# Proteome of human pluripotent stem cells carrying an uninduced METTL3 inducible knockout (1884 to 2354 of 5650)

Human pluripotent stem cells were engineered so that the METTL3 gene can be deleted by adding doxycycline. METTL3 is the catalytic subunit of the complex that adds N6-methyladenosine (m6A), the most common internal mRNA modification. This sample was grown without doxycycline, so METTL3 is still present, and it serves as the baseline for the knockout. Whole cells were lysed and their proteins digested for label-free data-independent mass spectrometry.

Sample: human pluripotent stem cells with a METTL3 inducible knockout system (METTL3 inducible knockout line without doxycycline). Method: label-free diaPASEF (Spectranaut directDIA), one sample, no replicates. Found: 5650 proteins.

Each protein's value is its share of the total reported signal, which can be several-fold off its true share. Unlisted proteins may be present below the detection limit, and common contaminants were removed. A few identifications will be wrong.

| gene | amount (ppm) |
| --- | --- |
| MTFR1 | 97 |
| NDUFB4 | 97 |
| SMC2 | 96 |
| MAD2L2 | 96 |
| TMX4 | 96 |
| USP15 | 96 |
| DENR | 96 |
| ANAPC7 | 96 |
| HPDL | 96 |
| IDH3G | 96 |
| XPO4 | 96 |
| CRTAP | 96 |
| P4HA1 | 96 |
| EBP | 96 |
| LSG1 | 96 |
| AACS | 96 |
| GALNT1 | 96 |
| CWF19L1 | 96 |
| THOC1 | 96 |
| NOC3L | 96 |
| CHD1 | 96 |
| TUBB4A | 96 |
| OGFOD1 | 96 |
| HDHD5 | 96 |
| GDI1 | 96 |
| TACO1 | 96 |
| HEATR3 | 96 |
| TRIP13 | 96 |
| MTDH | 96 |
| SMARCD3 | 95 |
| EXOSC6 | 95 |
| ZBTB10 | 95 |
| POLR1E | 95 |
| SYNJ2BP | 95 |
| M6PR | 95 |
| VPS29 | 95 |
| MGME1 | 95 |
| SNAP23 | 95 |
| AFDN | 95 |
| SPAG7 | 95 |
| RFC3 | 95 |
| CDK9 | 95 |
| PLCB3 | 94 |
| SIRT1 | 94 |
| GGH | 94 |
| TMED1 | 94 |
| ARMC1 | 94 |
| RTF1 | 94 |
| ATP6V1C1 | 94 |
| PTPN11 | 94 |
| TMEM11 | 94 |
| VASP | 94 |
| KDM5B | 94 |
| BOLA2 | 94 |
| MRPL3 | 94 |
| PPIF | 93 |
| CFDP1 | 93 |
| CHLSN | 93 |
| PTPA | 93 |
| CNOT2 | 93 |
| LDAH | 93 |
| ETFDH | 93 |
| POLD2 | 93 |
| CHMP2A | 93 |
| AGFG1 | 93 |
| CTPS2 | 93 |
| MRPL46 | 93 |
| DIS3 | 93 |
| EXOSC10 | 92 |
| SRP19 | 92 |
| AGL | 92 |
| PPP4R3A | 92 |
| GPC4 | 92 |
| SF3B4 | 92 |
| ATP6AP1 | 92 |
| NUP210 | 92 |
| NAGK | 92 |
| DDX41 | 92 |
| FLAD1 | 92 |
| TP53BP1 | 92 |
| FKBP11 | 92 |
| MRPL34 | 92 |
| BLVRB | 91 |
| MRPS18B | 91 |
| MAZ | 91 |
| TTC19 | 91 |
| RSRC2 | 91 |
| BPTF | 91 |
| BUD31 | 91 |
| MMS19 | 91 |
| COA3 | 91 |
| NDUFS8 | 91 |
| YY1 | 91 |
| MT1X | 91 |
| DLG3 | 91 |
| RTN3 | 91 |
| CPSF1 | 91 |
| ELOVL5 | 91 |
| UBLCP1 | 91 |
| TBC1D15 | 90 |
| DCAF13 | 90 |
| TRRAP | 90 |
| ZNHIT2 | 90 |
| GCA | 90 |
| COPE | 90 |
| ZCCHC3 | 90 |
| GCLC | 90 |
| WDR33 | 90 |
| PAK1IP1 | 90 |
| PCID2 | 90 |
| UNG | 90 |
| TERF1 | 90 |
| CISD1 | 90 |
| NT5DC1 | 90 |
| PPP1R8 | 89 |
| NCAPD2 | 89 |
| PSMG2 | 89 |
| GTPBP1 | 89 |
| CPNE3 | 89 |
| MRPL38 | 89 |
| CPT2 | 89 |
| MRPL15 | 89 |
| DCPS | 89 |
| PSPH | 89 |
| OPA1 | 89 |
| FAM162A | 89 |
| GIGYF2 | 89 |
| MIA3 | 89 |
| MMUT | 88 |
| HUWE1 | 88 |
| RBM34 | 88 |
| DDX56 | 88 |
| BCAR1 | 88 |
| CUTC | 88 |
| GMFG | 88 |
| ADISSP | 88 |
| DHFR | 88 |
| HECTD1 | 88 |
| PIN4 | 87 |
| CNOT3 | 87 |
| CSK | 87 |
| TRAPPC8 | 87 |
| PWP1 | 87 |
| NDUFB9 | 87 |
| ACOT9 | 87 |
| PPP6R3 | 87 |
| UCHL3 | 87 |
| THOP1 | 87 |
| CUL1 | 87 |
| STX7 | 87 |
| NUP43 | 87 |
| U2SURP | 87 |
| AASDHPPT | 87 |
| ADAM10 | 87 |
| RHOG | 87 |
| TRMT5 | 87 |
| NCBP2 | 87 |
| EMC4 | 87 |
| EFHD2 | 86 |
| SMPD4 | 86 |
| MPST | 86 |
| AP2A2 | 86 |
| TUBA4A | 86 |
| GHITM | 86 |
| ALDH4A1 | 86 |
| DDX52 | 86 |
| CSNK1E | 86 |
| SIN3A | 86 |
| DCTN2 | 86 |
| TIGAR | 86 |
| DCUN1D5 | 86 |
| ADNP | 86 |
| ARID1A | 86 |
| BEND3 | 86 |
| PCCB | 86 |
| TARS2 | 86 |
| SNX12 | 86 |
| DNAAF5 | 86 |
| TRIP12 | 86 |
| SLC25A22 | 86 |
| BCKDHB | 85 |
| SH3PXD2B | 85 |
| KIFBP | 85 |
| CAVIN1 | 85 |
| SMARCD1 | 85 |
| EMC7 | 85 |
| NFYC | 85 |
| MTMR12 | 85 |
| ATP6V0A1 | 85 |
| CPVL | 85 |
| DHX16 | 85 |
| MRPL10 | 85 |
| ALDH1L2 | 85 |
| LBR | 85 |
| GTF3C5 | 85 |
| ASMTL | 85 |
| PUS7 | 85 |
| IGBP1 | 85 |
| GTF2E1 | 85 |
| MBOAT7 | 84 |
| PWP2 | 84 |
| ITPA | 84 |
| RCOR2 | 84 |
| PPP4R3B | 84 |
| NFU1 | 84 |
| POLR2A | 84 |
| PELO | 84 |
| NDUFA12 | 84 |
| NCKAP1 | 84 |
| DYNC1LI2 | 84 |
| PTCD3 | 83 |
| POLR2G | 83 |
| SMCHD1 | 83 |
| ARPP19 | 83 |
| MORF4L1 | 83 |
| SEC24D | 83 |
| EPB41L2 | 83 |
| RIDA | 83 |
| PHIP | 83 |
| BCAT1 | 83 |
| EP300 | 83 |
| NUDT1 | 83 |
| NIT2 | 83 |
| NDUFB11 | 83 |
| PDS5B | 83 |
| DNAJC3 | 82 |
| MRM3 | 82 |
| UQCC1 | 82 |
| MRPL44 | 82 |
| STAT3 | 82 |
| MRPL11 | 82 |
| MORF4L2 | 82 |
| PDE12 | 82 |
| PLPBP | 82 |
| RBM27 | 82 |
| HK3 | 82 |
| ME2 | 82 |
| NOB1 | 82 |
| DDX24 | 82 |
| GTF2E2 | 82 |
| RHOT2 | 82 |
| MED20 | 82 |
| PHF6 | 82 |
| PI4KA | 82 |
| GTF3C1 | 81 |
| ALDH6A1 | 81 |
| TSNAX | 81 |
| RPRD1A | 81 |
| URB1 | 81 |
| ADO | 81 |
| FHL1 | 81 |
| NT5DC2 | 81 |
| PLRG1 | 81 |
| CPOX | 81 |
| NDUFB5 | 81 |
| LEO1 | 81 |
| TXLNG | 81 |
| SMIM20 | 81 |
| DDX10 | 81 |
| AK3 | 81 |
| PPCS | 81 |
| TMEM70 | 81 |
| CD81 | 81 |
| OSBP | 80 |
| MYO1B | 80 |
| QTRT1 | 80 |
| NDUFAF2 | 80 |
| CDCA7L | 80 |
| ADD2 | 80 |
| TRMT1 | 80 |
| GINS3 | 80 |
| PDS5A | 80 |
| METTL16 | 80 |
| FASTKD5 | 80 |
| NUP58 | 80 |
| MRPL47 | 80 |
| DPM1 | 80 |
| MRPL4 | 79 |
| GRHPR | 79 |
| TXNDC9 | 79 |
| PQBP1 | 79 |
| BOD1L1 | 79 |
| MAP2K1 | 79 |
| FCF1 | 79 |
| TRIM24 | 79 |
| RBM10 | 79 |
| MYO18A | 79 |
| PTGR1 | 79 |
| RAB6D | 78 |
| LARS2 | 78 |
| UCHL5 | 78 |
| LSM14B | 78 |
| DCXR | 78 |
| AHCTF1 | 78 |
| PDK1 | 78 |
| VRK1 | 78 |
| DDX50 | 78 |
| CDK11A | 78 |
| AP3B1 | 78 |
| CSNK1D | 78 |
| SKA3 | 78 |
| EPB41L3 | 78 |
| GSTK1 | 78 |
| KIF1A | 77 |
| SMAP | 77 |
| PINX1 | 77 |
| ATP6V1H | 77 |
| KEAP1 | 77 |
| MCU | 77 |
| IRF2BPL | 77 |
| ITGA6 | 77 |
| GYS1 | 77 |
| C11orf68 | 77 |
| THOC2 | 77 |
| MAOA | 77 |
| CD2BP2 | 77 |
| STRBP | 77 |
| RNH1 | 77 |
| NCOA5 | 77 |
| MRPS34 | 77 |
| LCMT1 | 77 |
| VAT1L | 77 |
| CCDC51 | 77 |
| CNPY4 | 76 |
| MRPL48 | 76 |
| PITHD1 | 76 |
| BZW2 | 76 |
| DCTN1 | 76 |
| ABHD10 | 76 |
| POLR2C | 76 |
| CDCA5 | 76 |
| RRP7A | 76 |
| PTRHD1 | 76 |
| MFAP1 | 76 |
| DARS2 | 76 |
| RAB3D | 76 |
| SCRN1 | 76 |
| ACADVL | 76 |
| GADD45GIP1 | 76 |
| ERLIN1 | 76 |
| ZCCHC8 | 76 |
| CDC73 | 76 |
| PROCR | 76 |
| MRPS10 | 75 |
| UTP6 | 75 |
| NFKB2 | 75 |
| ISCA2 | 75 |
| MGST3 | 75 |
| SDHD | 75 |
| PDXDC1 | 75 |
| BAG2 | 75 |
| PAPOLA | 75 |
| MRPL53 | 75 |
| DCUN1D1 | 75 |
| YME1L1 | 75 |
| BCAS2 | 75 |
| MRPL21 | 75 |
| PLK1 | 75 |
| FKBP5 | 75 |
| GALNT2 | 75 |
| TRIP10 | 75 |
| GTF3C3 | 75 |
| GSS | 75 |
| RPE | 75 |
| KDM3B | 75 |
| KANSL1 | 74 |
| STK26 | 74 |
| UCK2 | 74 |
| IARS2 | 74 |
| USP28 | 74 |
| TDP2 | 74 |
| MARK2 | 74 |
| DHX37 | 74 |
| DIMT1 | 74 |
| PBRM1 | 74 |
| AGTRAP | 74 |
| WDR46 | 74 |
| POLR1A | 74 |
| RPUSD2 | 74 |
| OGT | 74 |
| FXN | 74 |
| TBCD | 74 |
| CWC27 | 74 |
| AGO1 | 74 |
| NOL10 | 74 |
| ZPR1 | 74 |
| OGFR | 74 |
| APP | 74 |
| CNPY3 | 73 |
| RCL1 | 73 |
| FLII | 73 |
| ABT1 | 73 |
| ZMYND8 | 73 |
| MCCC2 | 73 |
| SCO1 | 73 |
| CHAF1B | 73 |
| RBM12B | 73 |
| SLC25A12 | 73 |
| MTA1 | 73 |
| CTNNA2 | 73 |
| TOE1 | 73 |
| UQCC3 | 73 |
| EPN1 | 73 |
| SLC7A3 | 72 |
| EXOSC1 | 72 |
| YTHDC2 | 72 |
| ARPC1A | 72 |
| PCCA | 72 |
| PHF3 | 72 |
| EDC3 | 72 |
| PDK3 | 72 |
| PIN1 | 72 |
| PLCG1 | 72 |
| MRPL37 | 72 |
| CUL4B | 72 |
| ILK | 72 |
| REXO2 | 72 |
| UQCRH | 72 |
| UBAP2 | 72 |
| RHEB | 72 |
| CTCF | 72 |
| QTRT2 | 72 |
| INTS11 | 72 |
| ATP13A1 | 72 |
| AKAP17A | 72 |
| CLTB | 72 |
| AQR | 71 |
| ACADSB | 71 |
| PDLIM5 | 71 |
| RPAP3 | 71 |
| PEF1 | 71 |
| SLX9 | 71 |
| MYO1E | 71 |
| MYO6 | 71 |
| MAP2K6 | 71 |
| ZMAT2 | 71 |
| TUBG1 | 71 |
| LSM1 | 71 |
| CBLL1 | 71 |
| CYFIP1 | 71 |
| NAGA | 71 |
| AIP | 71 |
| PRP4K | 71 |
| DDAH2 | 70 |
| RAP2B | 70 |
| RBM7 | 70 |
| SPTLC2 | 70 |
| DNAJC13 | 70 |
| ANK2 | 70 |
| DHX38 | 70 |
| SPOUT1 | 70 |
| PPWD1 | 70 |
| PPP2R1B | 70 |
| BAZ2A | 70 |
| SDAD1 | 70 |
| SCO2 | 70 |
| MAIP1 | 70 |
| CTSB | 70 |
| GBA1 | 70 |
| CAV1 | 70 |
| AP3M1 | 70 |
| FUNDC2 | 70 |
| ZNF281 | 70 |
| RBM26 | 70 |
| NUDCD3 | 70 |
| EFL1 | 70 |
| RAB5B | 70 |
| SSU72 | 70 |
| PRCP | 70 |
| DSG2 | 69 |
| NOP9 | 69 |